# Re-expression of TIMM50 in TIMM50-mutant human HEK293 cells

TIMM50 is a core subunit of TIM23, the inner-membrane translocase that imports presequence-carrying proteins into mitochondria. CRISPR-Cas9 editing of Flp-In T-REx 293 cells produced a line with strongly reduced TIMM50 rather than a full knockout. In this line, wild-type TIMM50 was re-expressed from a doxycycline-inducible construct (50 ng/mL for 5 days) and compared with the uninduced mutant cells.

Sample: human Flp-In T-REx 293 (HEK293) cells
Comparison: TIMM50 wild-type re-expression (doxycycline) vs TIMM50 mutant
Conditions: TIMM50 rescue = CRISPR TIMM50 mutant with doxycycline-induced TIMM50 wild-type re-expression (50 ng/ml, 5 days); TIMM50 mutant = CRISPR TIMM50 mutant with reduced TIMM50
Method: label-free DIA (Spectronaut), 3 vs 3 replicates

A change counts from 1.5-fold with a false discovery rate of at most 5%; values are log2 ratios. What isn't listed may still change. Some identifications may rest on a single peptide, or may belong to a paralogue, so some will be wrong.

Of 7559 proteins tested, 3 were higher and 1 lower in “TIMM50 rescue” than in “TIMM50 mutant”.

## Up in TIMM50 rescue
Mitochondrial import inner membrane translocase subunit TIM50 (TIMM50) [Q3ZCQ8]: +2.3; Mitochondrial import inner membrane translocase subunit Tim17-A (TIMM17A) [Q99595]: +0.9; Heme A synthase COX15 (COX15) [Q7KZN9]: +0.7.

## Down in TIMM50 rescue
Nestin (NES) [P48681]: -1.8.

TIMM50 itself rises most, and TIMM17A, a core TIM23 subunit whose level depends on the complex being intact, rises with it. This fits the restoration of the TIM23 complex. Only the induced side received doxycycline, and the mutant is a single edited clone.